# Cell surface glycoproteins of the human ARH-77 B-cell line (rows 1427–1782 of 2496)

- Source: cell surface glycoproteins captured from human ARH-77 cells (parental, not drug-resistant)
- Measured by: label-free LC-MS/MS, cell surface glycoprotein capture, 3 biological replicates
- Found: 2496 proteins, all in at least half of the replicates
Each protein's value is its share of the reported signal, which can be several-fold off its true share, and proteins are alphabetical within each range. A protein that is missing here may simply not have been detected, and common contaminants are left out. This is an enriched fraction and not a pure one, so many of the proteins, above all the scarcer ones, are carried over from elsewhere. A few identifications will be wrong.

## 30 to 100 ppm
AGPS (Alkyldihydroxyacetonephosphate synthase, peroxisomal): annotated in: peroxisome; AP2S1 (AP-2 complex subunit sigma): annotated in: cell membrane and membrane; APOOL (MICOS complex subunit MIC27): annotated in: mitochondrion; ATAD5 (ATPase family AAA domain-containing protein 5): annotated in: nucleus; ATP2B1 (Plasma membrane calcium-transporting ATPase 1): annotated in: cell membrane and basolateral cell membrane; BRD9 (Bromodomain-containing protein 9): annotated in: nucleus; CACYBP (Calcyclin-binding protein): annotated in: nucleus and cytoplasm; CARMIL2 (Capping protein, Arp2/3 and myosin-I linker protein 2): annotated in: cytoplasm and cytoskeleton; CBX5 (Chromobox protein homolog 5): annotated in: nucleus and chromosome; CD1D (Antigen-presenting glycoprotein CD1d): annotated in: cell membrane and basolateral cell membrane; CD320 (CD320 antigen): annotated in: cell membrane; CDC23 (Cell division cycle protein 23 homolog); CDK5 (Cyclin-dependent kinase 5): annotated in: cytoplasm and nucleus; CHRM3 (Muscarinic acetylcholine receptor M3): annotated in: cell membrane and postsynaptic cell membrane; CSK (Tyrosine-protein kinase CSK): annotated in: cytoplasm and cell membrane; DDR2 (Discoidin domain-containing receptor 2): annotated in: cell membrane; DIP2B (Disco-interacting protein 2 homolog B): annotated in: cell projection and dendrite; EEF1B2 (Elongation factor 1-beta); ERAL1 (GTPase Era, mitochondrial): annotated in: mitochondrion; ERH (Enhancer of rudimentary homolog): annotated in: nucleus; EWSR1 (RNA-binding protein EWS): annotated in: nucleus and cytoplasm.
EXOC4 (Exocyst complex component 4): annotated in: midbody and midbody ring; FBXO6 (F-box only protein 6): annotated in: cytoplasm; FIP1L1 (Pre-mRNA 3'-end-processing factor FIP1): annotated in: nucleus; FYN (Tyrosine-protein kinase Fyn): annotated in: cytoplasm and nucleus; GNL3L (Guanine nucleotide-binding protein-like 3-like protein): annotated in: nucleus and nucleolus; GPAA1 (GPI-anchor transamidase component GPAA1): annotated in: endoplasmic reticulum; GPR183 (G-protein coupled receptor 183): annotated in: cell membrane; H1-5 (Histone H1.5): annotated in: nucleus and chromosome; HTT (Huntingtin): annotated in: cytoplasm and nucleus; IKZF2 (Zinc finger protein Helios): annotated in: nucleus; IL12RB1 (Interleukin-12 receptor subunit beta-1): annotated in: membrane; IL2RG (Cytokine receptor common subunit gamma): annotated in: cell membrane and cell surface; INTS2 (Integrator complex subunit 2): annotated in: nucleus and cytoplasm; ITM2C (Integral membrane protein 2C): annotated in: lysosome and cell membrane; LUC7L3 (Luc7-like protein 3): annotated in: nucleus; M6PR (Cation-dependent mannose-6-phosphate receptor): annotated in: lysosome; MEF2D (Myocyte-specific enhancer factor 2D): annotated in: nucleus; MELK (Maternal embryonic leucine zipper kinase): annotated in: cell membrane; MEPCE (7SK snRNA methylphosphate capping enzyme): annotated in: nucleus; METTL13 (eEF1A lysine and N-terminal methyltransferase): annotated in: cytoplasm and nucleus; MRPL21 (Large ribosomal subunit protein bL21m): annotated in: mitochondrion.
MRPL23 (Large ribosomal subunit protein uL23m): annotated in: mitochondrion; MRPL9 (Large ribosomal subunit protein bL9m): annotated in: mitochondrion; MRPS22 (Small ribosomal subunit protein mS22): annotated in: mitochondrion; MRPS31 (Small ribosomal subunit protein mS31): annotated in: mitochondrion; MTFP1 (Mitochondrial fission process protein 1): annotated in: mitochondrion; MYO1C (Unconventional myosin-Ic): annotated in: cytoplasm and nucleus; NIBAN1 (Protein Niban 1): annotated in: cytoplasm and membrane; OAT (Ornithine aminotransferase, mitochondrial): annotated in: mitochondrion; OGDH (2-oxoglutarate dehydrogenase complex component E1): annotated in: mitochondrion and nucleus; OTULIN (Ubiquitin thioesterase otulin): annotated in: cytoplasm; OXA1L (Mitochondrial inner membrane protein OXA1L): annotated in: mitochondrion; PEG10 (Retrotransposon-derived protein PEG10): annotated in: extracellular vesicle membrane and cytoplasm; PGRMC1 (Membrane-associated progesterone receptor component 1): annotated in: microsome membrane and smooth endoplasmic reticulum membrane; PNPLA6 (Patatin-like phospholipase domain-containing protein 6): annotated in: endoplasmic reticulum; PNPT1 (Polyribonucleotide nucleotidyltransferase 1, mitochondrial): annotated in: cytoplasm and mitochondrion; POLA1 (DNA polymerase alpha catalytic subunit): annotated in: nucleus and cytoplasm; POLDIP2 (Polymerase delta-interacting protein 2): annotated in: mitochondrion and nucleus; POLR2H (DNA-directed RNA polymerases I, II, and III subunit RPABC3): annotated in: nucleus and nucleolus; PON2 (Serum paraoxonase/arylesterase 2): annotated in: membrane; PPAN (Suppressor of SWI4 1 homolog): annotated in: nucleus and nucleolus; PPM1F (Protein phosphatase 1F).
PRDX2 (Peroxiredoxin-2): annotated in: cytoplasm; PRP4K (Serine/threonine-protein kinase PRP4 homolog): annotated in: nucleus and chromosome; PRPF4 (U4/U6 small nuclear ribonucleoprotein Prp4): annotated in: nucleus; PTPN2 (Tyrosine-protein phosphatase non-receptor type 2): annotated in: endoplasmic reticulum and nucleus; RANGAP1 (Ran GTPase-activating protein 1): annotated in: cytoplasm and nucleus; RB1 (Retinoblastoma-associated protein): annotated in: nucleus and cytoplasm; RBBP6 (E3 ubiquitin-protein ligase RBBP6): annotated in: nucleus and nucleolus; RBM22 (Pre-mRNA-splicing factor RBM22): annotated in: nucleus and cytoplasm; RBMX2 (RNA-binding motif protein, X-linked 2): annotated in: nucleus; RIF1 (Telomere-associated protein RIF1): annotated in: nucleus and chromosome; RPS19 (Small ribosomal subunit protein eS19): annotated in: cytoplasm and nucleus; RPS6KA3 (Ribosomal protein S6 kinase alpha-3): annotated in: nucleus and cytoplasm; SAR1A (Small COPII coat GTPase SAR1A): annotated in: endoplasmic reticulum and Golgi; SDF2 (Stromal cell-derived factor 2): annotated in: secreted; SDHB (Succinate dehydrogenase [ubiquinone] iron-sulfur subunit, mitochondrial): annotated in: mitochondrion; SEC22B (Vesicle-trafficking protein SEC22b): annotated in: endoplasmic reticulum and Golgi; SFXN3 (Sideroflexin-3): annotated in: mitochondrion; SLC26A2 (Sulfate transporter): annotated in: cell membrane and apical cell membrane; SLC35B2 (Adenosine 3'-phospho 5'-phosphosulfate transporter 1): annotated in: Golgi; SLC37A4 (Glucose-6-phosphate exchanger SLC37A4): annotated in: endoplasmic reticulum; SLC6A9 (Sodium- and chloride-dependent glycine transporter 1): annotated in: cell membrane.
TCERG1 (Transcription elongation regulator 1): annotated in: nucleus; TFB1M (Dimethyladenosine transferase 1, mitochondrial): annotated in: mitochondrion; TLR6 (Toll-like receptor 6): annotated in: cell membrane and cytoplasmic vesicle; TMEM161A (Transmembrane protein 161A): annotated in: membrane; TMEM43 (Transmembrane protein 43): annotated in: endoplasmic reticulum and nucleus; TMX1 (Thioredoxin-related transmembrane protein 1): annotated in: endoplasmic reticulum and mitochondrion; TOMM40 (Mitochondrial import receptor subunit TOM40 homolog): annotated in: mitochondrion; TOR1AIP1 (Torsin-1A-interacting protein 1): annotated in: nucleus; TP53BP1 (TP53-binding protein 1): annotated in: nucleus and chromosome; TRABD (TraB domain-containing protein); UBE3C (Ubiquitin-protein ligase E3C); UQCRQ (Cytochrome b-c1 complex subunit 8): annotated in: mitochondrion; VAPA (Vesicle-associated membrane protein-associated protein A): annotated in: endoplasmic reticulum and cell membrane; ZMYM3 (Zinc finger MYM-type protein 3): annotated in: nucleus.

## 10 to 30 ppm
AARS2 (Alanine--tRNA ligase, mitochondrial): annotated in: mitochondrion; ABCA1 (Phospholipid-transporting ATPase ABCA1): annotated in: cell membrane and endosome; ACAD10 (Acyl-CoA dehydrogenase family member 10); ACAD9 (Complex I assembly factor ACAD9, mitochondrial): annotated in: mitochondrion; ACADM (Medium-chain specific acyl-CoA dehydrogenase, mitochondrial): annotated in: mitochondrion; ACTL6A (Actin-like protein 6A): annotated in: nucleus; ACVR2A (Activin receptor type-2A): annotated in: cell membrane; ADAM22 (Disintegrin and metalloproteinase domain-containing protein 22): annotated in: cell membrane and cell projection; AGPAT3 (1-acyl-sn-glycerol-3-phosphate acyltransferase gamma): annotated in: endoplasmic reticulum and nucleus; ALDH1A2 (Retinal dehydrogenase 2): annotated in: cytoplasm; ALDH9A1 (4-trimethylaminobutyraldehyde dehydrogenase): annotated in: cytoplasm and cytosol; ALG8 (Dolichyl pyrophosphate Glc1Man9GlcNAc2 alpha-1,3-glucosyltransferase): annotated in: endoplasmic reticulum; AP1B1 (AP-1 complex subunit beta-1): annotated in: Golgi and cytoplasmic vesicle; AP3S1 (AP-3 complex subunit sigma-1): annotated in: Golgi and cytoplasmic vesicle membrane; APP (Amyloid-beta precursor protein): annotated in: cell membrane and membrane; AQR (RNA helicase aquarius): annotated in: nucleus and nucleoplasm; ARAP1 (Arf-GAP with Rho-GAP domain, ANK repeat and PH domain-containing protein 1): annotated in: cytoplasm and Golgi; ARHGAP4 (Rho GTPase-activating protein 4): annotated in: cytoplasm; ARL8B (ADP-ribosylation factor-like protein 8B): annotated in: late endosome membrane and lysosome; ARPC1B (Actin-related protein 2/3 complex subunit 1B): annotated in: cytoplasm and cytoskeleton; ATP11A (Phospholipid-transporting ATPase IH): annotated in: cell membrane and early endosome; ATP6AP1 (V-type proton ATPase subunit S1): annotated in: endoplasmic reticulum and cytoplasmic vesicle; BLM (RecQ-like DNA helicase BLM): annotated in: nucleus; BPTF (Nucleosome-remodeling factor subunit BPTF): annotated in: cytoplasm and nucleus; BRIX1 (Ribosome biogenesis protein BRX1 homolog): annotated in: nucleus and nucleolus; BTAF1 (TATA-binding protein-associated factor 172): annotated in: nucleus; BZW1 (eIF5-mimic protein 2); C1QBP (Complement component 1 Q subcomponent-binding protein, mitochondrial): annotated in: mitochondrion and nucleus; C2CD5 (C2 domain-containing protein 5): annotated in: cytoplasmic vesicle membrane and cytoplasm.
CAP1 (Adenylyl cyclase-associated protein 1): annotated in: cell membrane; CAPZB (F-actin-capping protein subunit beta): annotated in: cytoplasm and cytoskeleton; CD69 (Early activation antigen CD69): annotated in: cell membrane; CDC42 (Cell division control protein 42 homolog): annotated in: cell membrane and cytoplasm; CDC73 (Parafibromin): annotated in: nucleus; CDK12 (Cyclin-dependent kinase 12): annotated in: nucleus; CDK9 (Cyclin-dependent kinase 9): annotated in: nucleus and cytoplasm; CERS6 (Ceramide synthase 6): annotated in: endoplasmic reticulum; CHEK1 (Serine/threonine-protein kinase Chk1): annotated in: nucleus and chromosome; CIT (Citron Rho-interacting kinase): annotated in: cytoplasm; CLGN (Calmegin): annotated in: endoplasmic reticulum; CLPTM1L (Lipid scramblase CLPTM1L): annotated in: endoplasmic reticulum; CPNE3 (Copine-3): annotated in: nucleus and cytoplasm; CPOX (Oxygen-dependent coproporphyrinogen-III oxidase, mitochondrial): annotated in: mitochondrion; CPSF2 (Cleavage and polyadenylation specificity factor subunit 2): annotated in: nucleus; CPSF4 (Cleavage and polyadenylation specificity factor subunit 4): annotated in: nucleus; CPSF6 (Cleavage and polyadenylation specificity factor subunit 6): annotated in: nucleus and nucleoplasm; CPT1A (Carnitine O-palmitoyltransferase 1, liver isoform): annotated in: mitochondrion; CRIP1 (Cysteine-rich protein 1); CRNKL1 (Crooked neck-like protein 1): annotated in: nucleus; CSDE1 (Cold shock domain-containing protein E1): annotated in: cytoplasm and stress granule; CSNK2A2 (Casein kinase II subunit alpha'): annotated in: nucleus and cytoplasm; CWC22 (Pre-mRNA-splicing factor CWC22 homolog): annotated in: nucleus; DDB1 (DNA damage-binding protein 1): annotated in: cytoplasm and nucleus; DECR2 (Peroxisomal 2,4-dienoyl-CoA reductase [(3E)-enoyl-CoA-producing]): annotated in: peroxisome; DENND4A (C-myc promoter-binding protein): annotated in: nucleus; DHX8 (ATP-dependent RNA helicase DHX8): annotated in: nucleus; DNAJC10 (DnaJ homolog subfamily C member 10): annotated in: endoplasmic reticulum; DNAJC3 (DnaJ homolog subfamily C member 3): annotated in: endoplasmic reticulum.
DYNC1LI1 (Cytoplasmic dynein 1 light intermediate chain 1): annotated in: cytoplasm and chromosome; EED (Polycomb protein EED): annotated in: nucleus and chromosome; EIF4G2 (Eukaryotic translation initiation factor 4 gamma 2); ELMO1 (Engulfment and cell motility protein 1): annotated in: cytoplasm and cell membrane; ELP1 (Elongator complex protein 1): annotated in: cytoplasm and nucleus; EPB41 (Protein 4.1): annotated in: cytoplasm and cytoskeleton; ERO1A (ERO1-like protein alpha): annotated in: endoplasmic reticulum and Golgi; EXOC1 (Exocyst complex component 1): annotated in: midbody and midbody ring; EXOC2 (Exocyst complex component 2): annotated in: midbody and midbody ring; FAM171B (Protein FAM171B): annotated in: cytoplasmic granule and membrane; FAR1 (Fatty acyl-CoA reductase 1): annotated in: peroxisome; FASTKD1 (FAST kinase domain-containing protein 1, mitochondrial): annotated in: mitochondrion; FAU (Ubiquitin-like FUBI-ribosomal protein eS30 fusion protein): annotated in: cytoplasm and nucleus; FXR1 (RNA-binding protein FXR1): annotated in: cytoplasm and cytoplasmic ribonucleoprotein granule; FYTTD1 (UAP56-interacting factor): annotated in: nucleus and nucleoplasm; G3BP2 (Ras GTPase-activating protein-binding protein 2): annotated in: cytoplasm and stress granule; GAK (Cyclin-G-associated kinase): annotated in: cytoplasm and perinuclear region; GK/GK3 (Glycerol kinase): annotated in: mitochondrion and nucleus; GMPS (GMP synthase [glutamine-hydrolyzing]): annotated in: cytoplasm and cytosol; GNA13 (Guanine nucleotide-binding protein subunit alpha-13): annotated in: cell membrane and melanosome; GPATCH4 (G patch domain-containing protein 4); GRB2 (Growth factor receptor-bound protein 2): annotated in: nucleus and cytoplasm; GSPT1 (Eukaryotic peptide chain release factor GTP-binding subunit ERF3A); GSTK1 (Glutathione S-transferase kappa 1): annotated in: peroxisome; GTF3C2 (General transcription factor 3C polypeptide 2): annotated in: nucleus; GTF3C4 (General transcription factor 3C polypeptide 4): annotated in: nucleus; HDHD5 (Haloacid dehalogenase-like hydrolase domain-containing 5); HK2 (Hexokinase-2): annotated in: mitochondrion and cytoplasm; HMGB1 (High mobility group protein B1): annotated in: nucleus and chromosome.
HNRNPDL (Heterogeneous nuclear ribonucleoprotein D-like): annotated in: nucleus and cytoplasm; HNRNPH2 (Heterogeneous nuclear ribonucleoprotein H2): annotated in: nucleus and nucleoplasm; HSD17B7 (3-keto-steroid reductase/17-beta-hydroxysteroid dehydrogenase 7): annotated in: endoplasmic reticulum; HSPA13 (Heat shock 70 kDa protein 13): annotated in: microsome and endoplasmic reticulum; HSPA4 (Heat shock 70 kDa protein 4): annotated in: cytoplasm; ICMT (Protein-S-isoprenylcysteine O-methyltransferase): annotated in: endoplasmic reticulum; IFNGR1 (Interferon gamma receptor 1): annotated in: cell membrane; IGF2BP2 (Insulin-like growth factor 2 mRNA-binding protein 2): annotated in: nucleus and cytoplasm; IMP3 (U3 small nucleolar ribonucleoprotein protein IMP3): annotated in: nucleus and nucleolus; INTS5 (Integrator complex subunit 5): annotated in: nucleus and cytoplasm; IQGAP2 (Ras GTPase-activating-like protein IQGAP2); IQSEC1 (IQ motif and SEC7 domain-containing protein 1): annotated in: cytoplasm and nucleus; IRAK1 (Interleukin-1 receptor-associated kinase 1): annotated in: cytoplasm and nucleus; ISG15 (Ubiquitin-like protein ISG15): annotated in: cytoplasm and secreted; ITPA (Inosine triphosphate pyrophosphatase): annotated in: cytoplasm; KAT7 (Histone acetyltransferase KAT7): annotated in: nucleus and chromosome; KDELR2 (ER lumen protein-retaining receptor 2): annotated in: endoplasmic reticulum and Golgi; KDM3B (Lysine-specific demethylase 3B): annotated in: nucleus; KIF11 (Kinesin-like protein KIF11): annotated in: cytoplasm and cytoskeleton; KPNA4 (Importin subunit alpha-3): annotated in: cytoplasm and nucleus; KTN1 (Kinectin): annotated in: endoplasmic reticulum; L2HGDH (L-2-hydroxyglutarate dehydrogenase, mitochondrial): annotated in: mitochondrion; LAP3 (Cytosol aminopeptidase): annotated in: cytoplasm; LCP1 (Plastin-2): annotated in: cytoplasm and cytoskeleton; LIPH (Lipase member H): annotated in: secreted and cell membrane; LRPAP1 (Alpha-2-macroglobulin receptor-associated protein): annotated in: rough endoplasmic reticulum lumen and endoplasmic reticulum; LSM12 (Protein LSM12): annotated in: cytoplasm; LSS (Lanosterol synthase): annotated in: endoplasmic reticulum; LTV1 (Protein LTV1 homolog): annotated in: cytoplasm.
MAP2K3 (Dual specificity mitogen-activated protein kinase kinase 3); MCU (Calcium uniporter protein, mitochondrial): annotated in: mitochondrion; MFN2 (Mitofusin-2): annotated in: mitochondrion; MICOS13 (MICOS complex subunit MIC13): annotated in: mitochondrion; MPC2 (Mitochondrial pyruvate carrier 2): annotated in: mitochondrion; MRPL22 (Large ribosomal subunit protein uL22m): annotated in: mitochondrion; MRPL28 (Large ribosomal subunit protein bL28m): annotated in: mitochondrion; MRPL4 (Large ribosomal subunit protein uL4m): annotated in: mitochondrion; MRPS12 (Small ribosomal subunit protein uS12m): annotated in: mitochondrion; MRPS35 (Small ribosomal subunit protein mS35): annotated in: mitochondrion; MRPS9 (Small ribosomal subunit protein uS9m): annotated in: mitochondrion; MT-ND4 (NADH-ubiquinone oxidoreductase chain 4): annotated in: mitochondrion; MTDH (Protein LYRIC): annotated in: endoplasmic reticulum and nucleus; NBN (Nibrin): annotated in: nucleus and chromosome; NCAPD3 (Condensin-2 complex subunit D3): annotated in: nucleus; NCBP1 (Nuclear cap-binding protein subunit 1): annotated in: nucleus and cytoplasm; NCF2 (Neutrophil cytosol factor 2): annotated in: cytoplasm; NDUFB10 (NADH dehydrogenase [ubiquinone] 1 beta subcomplex subunit 10): annotated in: mitochondrion; NDUFS7 (NADH dehydrogenase [ubiquinone] iron-sulfur protein 7, mitochondrial): annotated in: mitochondrion; NDUFS8 (NADH dehydrogenase [ubiquinone] iron-sulfur protein 8, mitochondrial): annotated in: mitochondrion; NELFB (Negative elongation factor B): annotated in: nucleus; NEPRO (Nucleolus and neural progenitor protein): annotated in: nucleus and nucleolus; NFATC2 (Nuclear factor of activated T-cells, cytoplasmic 2): annotated in: cytoplasm and nucleus; NFXL1 (NF-X1-type zinc finger protein NFXL1): annotated in: membrane; NOP16 (Nucleolar protein 16): annotated in: nucleus and nucleolus; NOTCH1 (Neurogenic locus notch homolog protein 1): annotated in: cell membrane and late endosome membrane; NPM3 (Nucleoplasmin-3): annotated in: nucleus and nucleolus; NQO1 (NAD(P)H dehydrogenase [quinone] 1): annotated in: cytoplasm and cytosol; NR3C1 (Glucocorticoid receptor): annotated in: cytoplasm and nucleus.
NUBP2 (Cytosolic Fe-S cluster assembly factor NUBP2): annotated in: nucleus and cytoplasm; NUP50 (Nuclear pore complex protein Nup50): annotated in: nucleus and nuclear pore complex; NUP88 (Nuclear pore complex protein Nup88): annotated in: nucleus and nuclear pore complex; ORC1 (Origin recognition complex subunit 1): annotated in: nucleus; ORC5 (Origin recognition complex subunit 5): annotated in: nucleus and chromosome; PARP9 (Protein mono-ADP-ribosyltransferase PARP9): annotated in: cytoplasm and cytosol; PBRM1 (Protein polybromo-1): annotated in: nucleus; PDCD1LG2 (Programmed cell death 1 ligand 2): annotated in: secreted and endomembrane system; PELO (Protein pelota homolog): annotated in: cytoplasm; PGAM1/PGAM2 (Phosphoglycerate mutase 1); PGM3 (Phosphoacetylglucosamine mutase); PHF5A (PHD finger-like domain-containing protein 5A): annotated in: nucleus; PIK3R1 (Phosphatidylinositol 3-kinase regulatory subunit alpha); PLAA (Phospholipase A-2-activating protein): annotated in: nucleus and cytoplasm; PLPP3 (Phospholipid phosphatase 3): annotated in: cell membrane and basolateral cell membrane; PMPCB (Mitochondrial-processing peptidase subunit beta): annotated in: mitochondrion; PMVK (Phosphomevalonate kinase): annotated in: cytoplasm and cytosol; PODXL (Podocalyxin): annotated in: apical cell membrane and cell projection; POLR1G (DNA-directed RNA polymerase I subunit RPA34): annotated in: nucleus and nucleolus; POLR2C (DNA-directed RNA polymerase II subunit RPB3): annotated in: nucleus; POLR2E (DNA-directed RNA polymerases I, II, and III subunit RPABC1): annotated in: nucleus and nucleolus; POM121C (Nuclear envelope pore membrane protein POM 121C): annotated in: nucleus and nuclear pore complex; PPIB (Peptidyl-prolyl cis-trans isomerase B): annotated in: virion and endoplasmic reticulum; PPP1CC (Serine/threonine-protein phosphatase PP1-gamma catalytic subunit): annotated in: cytoplasm and nucleus; PPP2R2A (Serine/threonine-protein phosphatase 2A 55 kDa regulatory subunit B alpha isoform); PRKACB (cAMP-dependent protein kinase catalytic subunit beta): annotated in: cytoplasm and cell membrane; PRMT5 (Protein arginine N-methyltransferase 5): annotated in: cytoplasm and nucleus; PRPS2 (Ribose-phosphate pyrophosphokinase 2); PSMD1 (26S proteasome non-ATPase regulatory subunit 1).
PSMD12 (26S proteasome non-ATPase regulatory subunit 12); PSME2 (Proteasome activator complex subunit 2); PSPC1 (Paraspeckle component 1): annotated in: nucleus and nucleolus; PTPRCAP (Protein tyrosine phosphatase receptor type C-associated protein): annotated in: membrane; PUM3 (Pumilio homolog 3): annotated in: nucleus and nucleolus; RAB11FIP1 (Rab11 family-interacting protein 1): annotated in: recycling endosome and cytoplasmic vesicle; RAB3D (Ras-related protein Rab-3D): annotated in: cell membrane; RAB9A (Ras-related protein Rab-9A): annotated in: cell membrane and endoplasmic reticulum; RABL6 (Rab-like protein 6): annotated in: cytoplasm and nucleus; RANBP1 (Ran-specific GTPase-activating protein); RBBP7 (Histone-binding protein RBBP7): annotated in: nucleus; RCN1 (Reticulocalbin-1): annotated in: endoplasmic reticulum; RFTN1 (Raftlin): annotated in: cell membrane and cytoplasm; RINT1 (RAD50-interacting protein 1): annotated in: cytoplasm and endoplasmic reticulum; RNH1 (Ribonuclease inhibitor): annotated in: cytoplasm and nucleus; RPF2 (Ribosome production factor 2 homolog): annotated in: nucleus and nucleolus; RPL36AL (Ribosomal protein eL42-like): annotated in: cytoplasm; RRP7A (Ribosomal RNA-processing protein 7 homolog A): annotated in: nucleus and nucleolus; RTF1 (RNA polymerase-associated protein RTF1 homolog): annotated in: nucleus and nucleoplasm; SCRIB (Protein scribble homolog): annotated in: cell membrane and cell junction; SDAD1 (Protein SDA1 homolog): annotated in: nucleus and nucleolus; SEC11C (Signal peptidase complex catalytic subunit SEC11C): annotated in: endoplasmic reticulum; SEL1L (Protein sel-1 homolog 1): annotated in: endoplasmic reticulum; SELENOI (Ethanolaminephosphotransferase 1): annotated in: endoplasmic reticulum; SELL (L-selectin): annotated in: cell membrane; SEMA4B (Semaphorin-4B): annotated in: membrane; SEMA4C (Semaphorin-4C): annotated in: postsynaptic density membrane and cytoplasmic vesicle; SEPTIN7 (Septin-7): annotated in: cytoplasm and chromosome; SF3A2 (Splicing factor 3A subunit 2): annotated in: nucleus.
SF3B5 (Splicing factor 3B subunit 5): annotated in: nucleus; SFSWAP (Splicing factor, suppressor of white-apricot homolog): annotated in: nucleus; SHROOM3 (Protein Shroom3): annotated in: cell junction and adherens junction; SLC20A2 (Sodium-dependent phosphate transporter 2): annotated in: cell membrane and apical cell membrane; SLC25A22 (Mitochondrial glutamate carrier 1): annotated in: mitochondrion; SMU1 (WD40 repeat-containing protein SMU1): annotated in: cytoplasm and nucleus; SNRPF (Small nuclear ribonucleoprotein F): annotated in: cytoplasm and cytosol; SNX2 (Sorting nexin-2): annotated in: early endosome membrane and cell projection; SORL1 (Sortilin-related receptor): annotated in: Golgi and endosome membrane; SPPL2B (Signal peptide peptidase-like 2B): annotated in: cell membrane and Golgi; SRP9 (Signal recognition particle 9 kDa protein): annotated in: cytoplasm; SRSF6 (Serine/arginine-rich splicing factor 6): annotated in: nucleus; ST6GAL1 (Beta-galactoside alpha-2,6-sialyltransferase 1): annotated in: Golgi and secreted; TAMM41 (Phosphatidate cytidylyltransferase, mitochondrial): annotated in: mitochondrion; TARBP1 (tRNA (guanosine(18)-2'-O)-methyltransferase TARBP1); TBC1D15 (TBC1 domain family member 15): annotated in: cytoplasm; TBC1D5 (TBC1 domain family member 5): annotated in: endosome membrane and cytoplasmic vesicle; TENT2 (Poly(A) RNA polymerase GLD2): annotated in: cytoplasm and nucleus; THAP11 (THAP domain-containing protein 11): annotated in: nucleus and cytoplasm; TM9SF4 (Transmembrane 9 superfamily member 4): annotated in: membrane and Golgi; TMED4 (Transmembrane emp24 domain-containing protein 4): annotated in: endoplasmic reticulum; TMEM209 (Transmembrane protein 209): annotated in: membrane and nucleus; TMX3 (Protein disulfide-isomerase TMX3): annotated in: endoplasmic reticulum; TMX4 (Thioredoxin-related transmembrane protein 4): annotated in: nucleus and endoplasmic reticulum; TNFSF14 (Tumor necrosis factor ligand superfamily member 14): annotated in: cell membrane and secreted; TPM3 (Tropomyosin alpha-3 chain): annotated in: cytoplasm and cytoskeleton; TRA2B (Transformer-2 protein homolog beta): annotated in: nucleus; TRAM1 (Translocating chain-associated membrane protein 1): annotated in: endoplasmic reticulum; TRMT1L (tRNA (guanine(27)-N(2))-dimethyltransferase): annotated in: nucleus and nucleolus.
TRPM2 (Transient receptor potential cation channel subfamily M member 2): annotated in: cell membrane and perikaryon; TTC27 (Tetratricopeptide repeat protein 27); TTI1 (TELO2-interacting protein 1 homolog): annotated in: cytoplasm; TTYH3 (Protein tweety homolog 3): annotated in: cell membrane; TUBGCP4 (Gamma-tubulin complex component 4): annotated in: cytoplasm and cytoskeleton; TXN (Thioredoxin): annotated in: nucleus and cytoplasm; TYK2 (Non-receptor tyrosine-protein kinase TYK2); UBR1 (E3 ubiquitin-protein ligase UBR1): annotated in: cytoplasm and cytosol; UGDH (UDP-glucose 6-dehydrogenase); USP24 (Ubiquitin carboxyl-terminal hydrolase 24); UTP14A (U3 small nucleolar RNA-associated protein 14 homolog A): annotated in: nucleus and nucleolus; UTP4 (U3 small nucleolar RNA-associated protein 4 homolog): annotated in: nucleus and nucleolus; VAC14 (Protein VAC14 homolog): annotated in: endosome membrane and microsome membrane; WAPL (Wings apart-like protein homolog): annotated in: nucleus and chromosome; WDHD1 (WD repeat and HMG-box DNA-binding protein 1): annotated in: nucleus and nucleoplasm; WDR3 (WD repeat-containing protein 3): annotated in: nucleus and nucleolus; WDR36 (WD repeat-containing protein 36): annotated in: nucleus and nucleolus; WDR5 (WD repeat-containing protein 5): annotated in: nucleus; WRN (Bifunctional 3'-5' exonuclease/ATP-dependent helicase WRN): annotated in: nucleus and nucleolus; XPO4 (Exportin-4): annotated in: cytoplasm and nucleus; YBEY (Endoribonuclease YbeY): annotated in: nucleus; YBX1 (Y-box-binding protein 1): annotated in: cytoplasm and nucleus; ZNF217 (Zinc finger protein 217): annotated in: nucleus; ZNF281 (Zinc finger protein 281): annotated in: nucleus; ZNF638 (Zinc finger protein 638): annotated in: nucleus; ZNF687 (Zinc finger protein 687): annotated in: cytoplasm and nucleus.